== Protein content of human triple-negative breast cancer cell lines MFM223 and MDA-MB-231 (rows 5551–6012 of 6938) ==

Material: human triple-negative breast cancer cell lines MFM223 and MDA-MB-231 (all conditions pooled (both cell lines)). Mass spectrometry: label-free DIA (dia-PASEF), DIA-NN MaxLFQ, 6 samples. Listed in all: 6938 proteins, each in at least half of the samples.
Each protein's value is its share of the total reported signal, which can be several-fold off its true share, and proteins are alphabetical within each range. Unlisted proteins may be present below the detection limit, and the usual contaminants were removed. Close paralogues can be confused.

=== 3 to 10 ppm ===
• Alpha-aminoadipic semialdehyde synthase, mitochondrial (AASS)
• Protein AATF (AATF)
• Phospholipid-transporting ATPase ABCA3 (ABCA3)
• ATP-binding cassette sub-family D member 1 (ABCD1)
• Lysosomal cobalamin transporter ABCD4 (ABCD4)
• Tyrosine-protein kinase ABL2 (ABL2)
• Actin-binding LIM protein 3 (ABLIM3)
• Short-chain specific acyl-CoA dehydrogenase, mitochondrial (ACADS)
• Peroxisomal acyl-coenzyme A oxidase 3 (ACOX3)
• Malonate--CoA ligase ACSF3, mitochondrial (ACSF3)
• tRNA-specific adenosine deaminase 2 (ADAT2)
• Adhesion G protein-coupled receptor A3 (ADGRA3)
• Transcription factor Gibbin (AHDC1)
• Proline-rich AKT1 substrate 1 (AKT1S1)
• 5-aminolevulinate synthase, non-specific, mitochondrial (ALAS1)
• Alpha-1,2-mannosyltransferase ALG9 (ALG9)
• Alpha-ketoglutarate-dependent dioxygenase alkB homolog 4 (ALKBH4)
• Activating molecule in BECN1-regulated autophagy protein 1 (AMBRA1)
• Ankyrin repeat and IBR domain-containing protein 1 (ANKIB1)
• Ankyrin repeat domain-containing protein 22 (ANKRD22)
• Serine/threonine-protein phosphatase 6 regulatory ankyrin repeat subunit B (ANKRD44)
• AP-4 complex subunit beta-1 (AP4B1)
• AP-4 complex subunit epsilon-1 (AP4E1)
• AP-5 complex subunit mu-1 (AP5M1)
• AP-5 complex subunit sigma-1 (AP5S1)
• DNA-(apurinic or apyrimidinic site) endonuclease 2 (APEX2)
• DNA dC->dU-editing enzyme APOBEC-3F (APOBEC3F)
• Rho GTPase-activating protein 27 (ARHGAP27)
• Rho guanine nucleotide exchange factor 17 (ARHGEF17)
• AT-rich interactive domain-containing protein 4A (ARID4A)
• Armadillo repeat-containing X-linked protein 2 (ARMCX2)
• Autophagy-related protein 13 (ATG13)
• Beclin 1-associated autophagy-related key regulator (ATG14)
• Serine-protein kinase ATM (ATM)
• Atrophin-1 (ATN1)
• Phospholipid-transporting ATPase IH (ATP11A)
• UDP-GalNAc:beta-1,3-N-acetylgalactosaminyltransferase 1 (B3GALNT1)
• UDP-GalNAc:beta-1,3-N-acetylgalactosaminyltransferase 2 (B3GALNT2)
• Beta-1,4-galactosyltransferase 7 (B4GALT7)
• B9 domain-containing protein 1 (B9D1)
• Protein BANP (BANP)
• B-cell CLL/lymphoma 9 protein (BCL9)
• RecQ-like DNA helicase BLM (BLM)
• Biogenesis of lysosome-related organelles complex 1 subunit 5 (BLOC1S5)
• Golgin-45 (BLZF1)
• Bone morphogenetic protein receptor type-1B (BMPR1B)
• Bromodomain and PHD finger-containing protein 3 (BRPF3)
• B box and SPRY domain-containing protein (BSPRY)
• BTB/POZ domain-containing protein 10 (BTBD10)
• BTB/POZ domain-containing protein 2 (BTBD2)
• UPF0729 protein C18orf32 (C18orf32)
• Mitochondrial protein C2orf69 (C2orf69)
• UPF0461 protein C5orf24 (C5orf24)
• Calpain-15 (CAPN15)
• F-actin-capping protein subunit alpha-2 (CAPZA2)
• Caspase-1 (CASP1)
• E3 ubiquitin-protein ligase CBL-B (CBLB)
• Chromobox protein homolog 6 (CBX6)
• Chromobox protein homolog 8 (CBX8)
• Coiled-coil domain-containing protein 117 (CCDC117)
• Coiled-coil domain-containing protein 149 (CCDC149)
• Coiled-coil domain-containing protein 85B (CCDC85B)
• Cyclin-K (CCNK)
• Cyclin-L2 (CCNL2)
• Serine-rich coiled-coil domain-containing protein 2 (CCSER2)
• CD99 antigen-like protein 2 (CD99L2)
• M-phase inducer phosphatase 3 (CDC25C)
• Serine/threonine-protein kinase MRCK gamma (CDC42BPG)
• Cyclin-dependent kinase 19 (CDK19)
• Phosphatidate cytidylyltransferase 2 (CDS2)
• Centromere protein C (CENPC)
• Centromere-associated protein E (CENPE)
• Centrosomal protein of 128 kDa (CEP128)
• Centrosomal protein of 170 kDa protein B (CEP170B)
• Choline dehydrogenase, mitochondrial (CHDH)
• Cytoskeleton-associated protein 2-like (CKAP2L)
• Protein CLEC16A (CLEC16A)
• Connector enhancer of kinase suppressor of ras 1 (CNKSR1)
• Collagen alpha-1(XVIII) chain (COL18A1)
• Collagen alpha-1(VII) chain (COL7A1)
• E3 ubiquitin-protein ligase COP1 (COP1)
• COP9 signalosome complex subunit 7b (COPS7B)
• Coronin-1A (CORO1A)
• Protoheme IX farnesyltransferase, mitochondrial (COX10)
• Centrosomal P4.1-associated protein (CPAP)
• Cytoplasmic polyadenylation element-binding protein 2 (CPEB2)
• Copine-8 (CPNE8)
• Protein disulfide isomerase CRELD1 (CRELD1)
• Rootletin (CROCC)
• CREB-regulated transcription coactivator 2 (CRTC2)
• CREB-regulated transcription coactivator 3 (CRTC3)
• Beta/gamma crystallin domain-containing protein 2 (CRYBG2)
• Casein kinase I isoform gamma-1 (CSNK1G1)
• Transcriptional repressor CTCF (CTCF)
• CBP80/20-dependent translation initiation factor (CTIF)
• Cortactin-binding protein 2 (CTTNBP2)
• Cullin-9 (CUL9)
• Cytochrome b-245 light chain (CYBA)
• Sterol 26-hydroxylase, mitochondrial (CYP27A1)
• DDB1- and CUL4-associated factor 4 (DCAF4)
• DET1- and DDB1-associated protein 1 (DDA1)
• DENN domain-containing protein 1A (DENND1A)
• Desumoylating isopeptidase 1 (DESI1)
• Diacylglycerol kinase eta (DGKH)
• Dehydrodolichyl diphosphate synthase complex subunit DHDDS (DHDDS)
• DnaJ homolog subfamily C member 15 (DNAJC15)
• DnaJ homolog subfamily C member 16 (DNAJC16)
• Protein downstream neighbor of Son (DONSON)
• Diphthine--ammonia ligase (DPH6)
• Diphthine methyltransferase (DPH7)
• Dystrobrevin alpha (DTNA)
• Dual specificity protein phosphatase 4 (DUSP4)
• Decapping and exoribonuclease protein (DXO)
• Dynein light chain roadblock-type 1 (DYNLRB1)
• Erythroid differentiation-related factor 1 (EDRF1)
• Peroxisomal bifunctional enzyme (EHHADH)
• Eukaryotic translation initiation factor 4E transporter (EIF4ENIF1)
• Echinoderm microtubule-associated protein-like 1 (EML1)
• Bis(5'-adenosyl)-triphosphatase ENPP4 (ENPP4)
• Ephrin type-B receptor 4 (EPHB4)
• DNA excision repair protein ERCC-1 (ERCC1)
• DNA excision repair protein ERCC-6 (ERCC6)
• Endoplasmic reticulum-Golgi intermediate compartment protein 2 (ERGIC2)
• N-acetyltransferase ESCO1 (ESCO1)
• 40-kDa huntingtin-associated protein (F8A1)
• Acyl-CoA (8-3)-desaturase (FADS1)
• Oxaloacetate tautomerase FAHD1, mitochondrial (FAHD1)
• Protein FAM110C (FAM110C)
• Protein FAM118B (FAM118B)
• Fanconi anemia group A protein (FANCA)
• F-box/LRR-repeat protein 20 (FBXL20)
• F-box only protein 2 (FBXO2)
• rRNA-processing protein FCF1 homolog (FCF1)
• Tyrosine-protein kinase Fer (FER)
• FYVE, RhoGEF and PH domain-containing protein 4 (FGD4)
• FHF complex subunit HOOK-interacting protein 1B (FHIP1B)
• Choline/ethanolamine transporter FLVCR1 (FLVCR1)
• Formin-1 (FMN1)
• Formin-like protein 3 (FMNL3)
• Fructosamine-3-kinase (FN3K)
• Folliculin-interacting protein 1 (FNIP1)
• Focadhesin (FOCAD)
• Forkhead box protein J3 (FOXJ3)
• Forkhead box protein K2 (FOXK2)
• Protein FRA10AC1 (FRA10AC1)
• FERM domain-containing protein 8 (FRMD8)
• Furin (FURIN)
• Frizzled-7 (FZD7)
• Polypeptide N-acetylgalactosaminyltransferase 11 (GALNT11)
• Ganglioside-induced differentiation-associated protein 2 (GDAP2)
• GDP-D-glucose phosphorylase 1 (GDPGP1)
• Glutathione hydrolase 5 proenzyme (GGT5)
• GRB10-interacting GYF protein 1 (GIGYF1)
• Glioma pathogenesis-related protein 1 (GLIPR1)
• GMP reductase 1 (GMPR)
• Glucosamine-6-phosphate deaminase 2 (GNPDA2)
• G patch domain-containing protein 2 (GPATCH2)
• Glypican-1 (GPC1)
• G protein-regulated inducer of neurite outgrowth 1 (GPRIN1)
• G-protein-signaling modulator 1 (GPSM1)
• Grainyhead-like protein 2 homolog (GRHL2)
• Glutathione S-transferase Mu 2 (GSTM2)
• Histone H1t (H1-6)
• Intracellular hyaluronan-binding protein 4 (HABP4)
• Hepatoma-derived growth factor-related protein 2 (HDGFL2)
• Probable E3 ubiquitin-protein ligase HECTD4 (HECTD4)
• Probable helicase with zinc finger domain (HELZ)
• Small RNA 2'-O-methyltransferase (HENMT1)
• Homocysteine-responsive endoplasmic reticulum-resident ubiquitin-like domain member 1 protein (HERPUD1)
• Homogentisate 1,2-dioxygenase (HGD)
• Adenosine 5'-monophosphoramidase HINT2 (HINT2)
• HLA class I histocompatibility antigen, alpha chain E (HLA-E)
• Homer protein homolog 1 (HOMER1)
• Homeobox protein Hox-C10 (HOXC10)
• Histamine H1 receptor (HRH1)
• Heparan sulfate 2-O-sulfotransferase 1 (HS2ST1)
• Iron-sulfur cluster co-chaperone protein HscB (HSCB)
• 3-keto-steroid reductase/17-beta-hydroxysteroid dehydrogenase 7 (HSD17B7)
• Heat shock factor protein 2 (HSF2)
• Hyccin 2 (HYCC2)
• Little elongation complex subunit 1 (ICE1)
• Insulin-like growth factor 1 receptor (IGF1R)
• Insulin-like growth factor-binding protein 6 (IGFBP6)
• Protein ILRUN (ILRUN)
• Type II inositol 1,4,5-trisphosphate 5-phosphatase (INPP5B)
• Integrator complex subunit 9 (INTS9)
• IQ calmodulin-binding motif-containing protein 1 (IQCB1)
• Inositol 1,4,5-trisphosphate receptor-interacting protein-like 2 (ITPRIPL2)
• KN motif and ankyrin repeat domain-containing protein 1 (KANK1)
• Katanin p80 WD40 repeat-containing subunit B1 (KATNB1)
• Kazrin (KAZN)
• Kelch repeat and BTB domain-containing protein 2 (KBTBD2)
• Kelch repeat and BTB domain-containing protein 4 (KBTBD4)
• BTB/POZ domain-containing protein KCTD9 (KCTD9)
• Lysine-specific histone demethylase 2 (KDM1B)
• Lysine-specific demethylase 6A (KDM6A)
• Protein KHNYN (KHNYN)
• Uncharacterized protein KIAA0930 (KIAA0930)
• Uncharacterized protein KIAA2013 (KIAA2013)
• Kinesin-like protein KIF7 (KIF7)
• Kelch-like protein 5 (KLHL5)
• Kelch-like protein 7 (KLHL7)
• Krev interaction trapped protein 1 (KRIT1)
• Protein KTI12 homolog (KTI12)
• La-related protein 1B (LARP1B)
• Legumain (LGMN)
• Protein LIAT1 (LIAT1)
• LIM domain kinase 1 (LIMK1)
• Protein lin-54 homolog (LIN54)
• Lysophospholipid acyltransferase LPCAT4 (LPCAT4)
• Ligand-dependent nuclear receptor-interacting factor 1 (LRIF1)
• Low-density lipoprotein receptor-related protein 12 (LRP12)
• Low-density lipoprotein receptor-related protein 8 (LRP8)
• Leucine-rich repeat protein 1 (LRR1)
• Leucine-rich repeat-containing protein 41 (LRRC41)
• Leucine-rich repeat-containing protein 58 (LRRC58)
• Volume-regulated anion channel subunit LRRC8C (LRRC8C)
• Mitogen-activated protein kinase kinase kinase 11 (MAP3K11)
• Microtubule-associated protein 9 (MAP9)
• E3 ubiquitin-protein ligase MARCHF3 (MARCHF3)
• E3 ubiquitin-protein ligase MARCHF7 (MARCHF7)
• Microtubule-associated serine/threonine-protein kinase 3 (MAST3)
• MAP3K12-binding inhibitory protein 1 (MBIP)
• Methylmalonyl-CoA epimerase, mitochondrial (MCEE)
• Protein MCM10 homolog (MCM10)
• NADP-dependent malic enzyme, mitochondrial (ME3)
• Mediator of RNA polymerase II transcription subunit 25 (MED25)
• Mediator of RNA polymerase II transcription subunit 30 (MED30)
• tRNA (guanine-N(7)-)-methyltransferase (METTL1)
• Major facilitator superfamily domain-containing protein 8 (MFSD8)
• Major facilitator superfamily domain-containing protein 9 (MFSD9)
• Alpha-1,6-mannosylglycoprotein 6-beta-N-acetylglucosaminyltransferase A (MGAT5)
• Matrix Gla protein (MGP)
• MICAL-like protein 2 (MICALL2)
• Mid1-interacting protein 1 (MID1IP1)
• Microphthalmia-associated transcription factor (MITF)
• Mixed lineage kinase domain-like protein (MLKL)
• Methylmalonic aciduria type A protein, mitochondrial (MMAA)
• Mpv17-like protein 2 (MPV17L2)
• Myelin protein zero-like protein 2 (MPZL2)
• MRG/MORF4L-binding protein (MRGBP)
• Small ribosomal subunit protein uS17m (MRPS17)
• E3 ubiquitin-protein ligase MSL2 (MSL2)
• Mitochondrial ribosome-associated GTPase 2 (MTG2)
• Mitochondrial nucleoid-associated protein 1 (MTNAP1)
• 5-taurinomethyluridine-[tRNA] synthase subunit MTO1, mitochondrial (MTO1)
• Myb-related protein B (MYBL2)
• Unconventional myosin-Vb (MYO5B)
• N-alpha-acetyltransferase 38, NatC auxiliary subunit (NAA38)
• Nucleus accumbens-associated protein 2 (NACC2)
• N-acylneuraminate-9-phosphatase (NANP)
• Neurobeachin (NBEA)
• Neurobeachin-like protein 2 (NBEAL2)
• Nuclear receptor coactivator 6 (NCOA6)
• Nuclear receptor coactivator 7 (NCOA7)
• Arginine-hydroxylase NDUFAF5, mitochondrial (NDUFAF5)
• Nebulette (NEBL)
• Nectin-3 (NECTIN3)
• Nuclear factor related to kappa-B-binding protein (NFRKB)
• Nucleoside diphosphate kinase, mitochondrial (NME4)
• Nicotinamide/nicotinic acid mononucleotide adenylyltransferase 3 (NMNAT3)
• Glycylpeptide N-tetradecanoyltransferase 2 (NMT2)
• Histone-lysine N-methyltransferase, H3 lysine-36 specific (NSD1)
• Diphosphoinositol polyphosphate phosphohydrolase 3-beta (NUDT11)
• Obscurin-like protein 1 (OBSL1)
• P2X purinoceptor 4 (P2RX4)
• Peptidyl-glycine alpha-amidating monooxygenase (PAM)
• Presenilin-associated rhomboid-like protein, mitochondrial (PARL)
• Protein mono-ADP-ribosyltransferase PARP14 (PARP14)
• Paired box protein Pax-9 (PAX9)
• Pecanex-like protein 3 (PCNX3)
• Programmed cell death protein 7 (PDCD7)
• Plasmanylethanolamine desaturase 1 (PEDS1)
• Retrotransposon-derived protein PEG10 (PEG10)
• Phosphatase and actin regulator 2 (PHACTR2)
• Sesquipedalian-1 (PHETA1)
• PHD finger protein 12 (PHF12)
• PHD finger protein 19 (PHF19)
• E3 SUMO-protein ligase PIAS2 (PIAS2)
• E3 SUMO-protein ligase PIAS4 (PIAS4)
• Phosphatidylinositol 3-kinase regulatory subunit gamma (PIK3R3)
• Membrane-associated phosphatidylinositol transfer protein 3 (PITPNM3)
• Polycystin-2 (PKD2)
• 1-phosphatidylinositol 4,5-bisphosphate phosphodiesterase beta-4 (PLCB4)
• 1-phosphatidylinositol 4,5-bisphosphate phosphodiesterase delta-3 (PLCD3)
• Pleckstrin homology domain-containing family O member 2 (PLEKHO2)
• Patatin-like phospholipase domain-containing protein 4 (PNPLA4)
• Calcium-independent phospholipase A2-gamma (PNPLA8)
• Pogo transposable element with KRAB domain (POGK)
• DNA-directed RNA polymerase III subunit RPC5 (POLR3E)
• Protein O-mannose kinase (POMK)
• Protection of telomeres protein 1 (POT1)
• PRKR-interacting protein 1 (PRKRIP1)
• Protein arginine N-methyltransferase 7 (PRMT7)
• Protein arginine N-methyltransferase 9 (PRMT9)
• Proline-rich protein 14 (PRR14)
• Protein PRRC1 (PRRC1)
• Homologous-pairing protein 2 homolog (PSMC3IP)
• Tyrosine-protein phosphatase non-receptor type 21 (PTPN21)
• Receptor-type tyrosine-protein phosphatase mu (PTPRM)
• Receptor-type tyrosine-protein phosphatase S (PTPRS)
• Pseudouridylate synthase PUS7L (PUS7L)
• tRNA pseudouridine synthase-like 1 (PUSL1)
• Glutamine and serine-rich protein 1 (QSER1)
• Ras-related protein Rab-17 (RAB17)
• Ras-related protein Rab-30 (RAB30)
• Ras-related protein Rab-31 (RAB31)
• DNA repair protein RAD51 homolog 2 (RAD51B)
• Retinoic acid-induced protein 1 (RAI1)
• Ras-specific guanine nucleotide-releasing factor RalGPS2 (RALGPS2)
• RNA guanine-N7 methyltransferase activating subunit (RAMAC)
• Ran-binding protein 10 (RANBP10)
• Ras GTPase-activating protein 3 (RASA3)
• RBBP8 N-terminal-like protein (RBBP8NL)
• Putative ribosome-binding factor A, mitochondrial (RBFA)
• REST corepressor 3 (RCOR3)
• CapZ-interacting protein (RCSD1)
• RalBP1-associated Eps domain-containing protein 2 (REPS2)
• Arginine-glutamic acid dipeptide repeats protein (RERE)
• Mitochondrial Rho GTPase 1 (RHOT1)
• RAD50-interacting protein 1 (RINT1)
• E3 ubiquitin-protein ligase RNF139 (RNF139)
• E3 ubiquitin-protein ligase RNF167 (RNF167)
• E3 ubiquitin-protein ligase RNF169 (RNF169)
• E3 ubiquitin-protein ligase RNF19A (RNF19A)
• E3 ubiquitin-protein ligase RNF8 (RNF8)
• Roundabout homolog 2 (ROBO2)
• GTP-binding protein RAD (RRAD)
• Ras-responsive element-binding protein 1 (RREB1)
• RING finger and SPRY domain-containing protein 1 (RSPRY1)
• Run domain Beclin-1-interacting and cysteine-rich domain-containing protein (RUBCN)
• Protein RUFY3 (RUFY3)
• Suppressor APC domain-containing protein 2 (SAPCD2)
• Specifically androgen-regulated gene protein (SARG)
• SAM and SH3 domain-containing protein 1 (SASH1)
• Myotubularin-related protein 5 (SBF1)
• Protein SCO1 homolog, mitochondrial (SCO1)
• Syndecan-2 (SDC2)
• Serologically defined colon cancer antigen 8 (SDCCAG8)
• Epimerase family protein SDR39U1 (SDR39U1)
• Signal peptidase complex catalytic subunit SEC11C (SEC11C)
• SEC14-like protein 1 (SEC14L1)
• Vesicle-trafficking protein SEC22a (SEC22A)
• Semaphorin-4C (SEMA4C)
• Septin-6 (SEPTIN6)
• Histone-lysine N-methyltransferase SETD2 (SETD2)
• Probable helicase senataxin (SETX)
• Phosphatidylcholine:ceramide cholinephosphotransferase 1 (SGMS1)
• SH3 domain-containing protein 19 (SH3D19)
• SH3 and PX domain-containing protein 2A (SH3PXD2A)
• SH3 domain-containing YSC84-like protein 1 (SH3YL1)
• Sodium-dependent phosphate transporter 2 (SLC20A2)
• Solute carrier family 22 member 4 (SLC22A4)
• Brain mitochondrial carrier protein 1 (SLC25A14)
• Solute carrier family 2, facilitated glucose transporter member 10 (SLC2A10)
• Sodium/hydrogen exchanger 1 (SLC9A1)
• Pre-mRNA-splicing factor SLU7 (SLU7)
• SWI/SNF-related matrix-associated actin-dependent regulator of chromatin subfamily A member 2 (SMARCA2)
• SWI/SNF-related matrix-associated actin-dependent regulator of chromatin subfamily A-like protein 1 (SMARCAL1)
• Sorting nexin-24 (SNX24)
• VPS10 domain-containing receptor SorCS2 (SORCS2)
• Transcription factor SOX-13 (SOX13)
• Transcription factor Sp1 (SP1)
• Spermatogenesis-associated protein 13 (SPATA13)
• Spermatogenesis-associated protein 20 (SPATA20)
• Spindlin interactor and repressor of chromatin-binding protein (SPINDOC)
• Spectrin beta chain, non-erythrocytic 2 (SPTBN2)
• Serine racemase (SRR)
• Calcium-responsive transactivator (SS18L1)
• Suppressor of tumorigenicity 7 protein (ST7)
• StAR-related lipid transfer protein 3 (STARD3)
• SCL-interrupting locus protein (STIL)
• CST complex subunit STN1 (STN1)
• Striatin-interacting protein 1 (STRIP1)
• Syntaxin-12 (STX12)
• Syntaxin-binding protein 4 (STXBP4)
• Nesprin-3 (SYNE3)
• Synaptogyrin-1 (SYNGR1)
• Synaptopodin (SYNPO)
• Synaptotagmin-like protein 2 (SYTL2)
• TAF5-like RNA polymerase II p300/CBP-associated factor-associated factor 65 kDa subunit 5L (TAF5L)
• Serine/threonine-protein kinase TAO2 (TAOK2)
• tRNA (guanosine(18)-2'-O)-methyltransferase TARBP1 (TARBP1)
• Threonine--tRNA ligase 2, cytoplasmic (TARS3)
• TBC1 domain family member 9 (TBC1D9)
• Tubulin-specific chaperone cofactor E-like protein (TBCEL)
• Tudor domain-containing protein 3 (TDRD3)
• Tubulin epsilon and delta complex protein 1 (TEDC1)
• Terminal nucleotidyltransferase 4A (TENT4A)
• Transcription factor AP-4 (TFAP4)
• TLE family member 5 (TLE5)
• Serine/threonine-protein kinase tousled-like 1 (TLK1)
• Delta(14)-sterol reductase TM7SF2 (TM7SF2)
• Translation machinery-associated protein 16 (TMA16)
• Transmembrane and coiled-coil domains protein 1 (TMCC1)
• Transmembrane protein 131 (TMEM131)
• Transmembrane protein 161B (TMEM161B)
• Trimeric intracellular cation channel type A (TMEM38A)
• Thymosin beta-4 (TMSB4X)
• Tumor necrosis factor receptor superfamily member 10D (TNFRSF10D)
• Non-receptor tyrosine-protein kinase TNK1 (TNK1)
• Mitochondrial import receptor subunit TOM22 homolog (TOMM22)
• Mitochondrial import receptor subunit TOM40B (TOMM40L)
• DNA topoisomerase 3-alpha (TOP3A)
• E3 ubiquitin-protein ligase Topors (TOPORS)
• Quinone oxidoreductase PIG3 (TP53I3)
• Transcriptional-regulating factor 1 (TRERF1)
• tRNA dimethylallyltransferase (TRIT1)
• tRNA wybutosine-synthesizing protein 2 homolog (TRMT12)
• tRNA (adenine(58)-N(1))-methyltransferase, mitochondrial (TRMT61B)
• Transient receptor potential cation channel subfamily M member 4 (TRPM4)
• Pseudouridylate synthase TRUB2, mitochondrial (TRUB2)
• Hamartin (TSC1)
• Testis-specific Y-encoded-like protein 5 (TSPYL5)
• Tetratricopeptide repeat protein 12 (TTC12)
• Tetratricopeptide repeat protein 14 (TTC14)
• Tetratricopeptide repeat protein 21B (TTC21B)
• Tetratricopeptide repeat protein 7A (TTC7A)
• Titin (TTN)
• Tubulin epsilon chain (TUBE1)
• Twinkle mtDNA helicase (TWNK)
• Thioredoxin reductase 2, mitochondrial (TXNRD2)
• Serine/threonine-protein kinase ULK3 (ULK3)
• Protein unc-13 homolog B (UNC13B)
• Regulator of nonsense transcripts 3A (UPF3A)
• Ubiquinol-cytochrome c reductase complex assembly factor 4 (UQCC4)
• Ubiquitin carboxyl-terminal hydrolase 25 (USP25)
• rRNA-processing protein UTP23 homolog (UTP23)
• Vang-like protein 1 (VANGL1)
• Valine--tRNA ligase, mitochondrial (VARS2)
• Intermembrane lipid transfer protein VPS13B (VPS13B)
• Vacuolar protein sorting-associated protein 26C (VPS26C)
• Vacuolar protein sorting-associated protein 37C (VPS37C)
• Vam6/Vps39-like protein (VPS39)
• Vacuolar protein sorting-associated protein 41 homolog (VPS41)
• WW domain-binding protein 4 (WBP4)
• WD repeat-containing protein 54 (WDR54)
• WD repeat-containing protein 76 (WDR76)
• WD repeat-containing protein 81 (WDR81)
• WD repeat-containing protein 89 (WDR89)
• Wee1-like protein kinase (WEE1)
• WW domain-containing transcription regulator protein 1 (WWTR1)
• YTH domain-containing family protein 1 (YTHDF1)
• YY1-associated protein 1 (YY1AP1)
• Zinc finger and BTB domain-containing protein 11 (ZBTB11)
• Zinc finger C4H2 domain-containing protein (ZC4H2)
• Palmitoyltransferase ZDHHC12 (ZDHHC12)
• AN1-type zinc finger protein 1 (ZFAND1)
• AN1-type zinc finger protein 5 (ZFAND5)
• AN1-type zinc finger protein 6 (ZFAND6)
• Zinc finger X-chromosomal protein (ZFX)
• Zinc finger FYVE domain-containing protein 9 (ZFYVE9)
• Zinc finger MYM-type protein 1 (ZMYM1)
• Zinc finger MYM-type protein 2 (ZMYM2)
• Zinc finger protein 148 (ZNF148)
• Zinc finger protein 318 (ZNF318)
• Zinc finger protein 384 (ZNF384)
• Zinc finger protein 414 (ZNF414)
• Zinc finger HIT domain-containing protein 3 (ZNHIT3)
• U2 small nuclear ribonucleoprotein auxiliary factor 35 kDa subunit-related protein 2 (ZRSR2)
• Zinc finger and SCAN domain-containing protein 18 (ZSCAN18)
• Uncharacterized protein ZSWIM9 (ZSWIM9)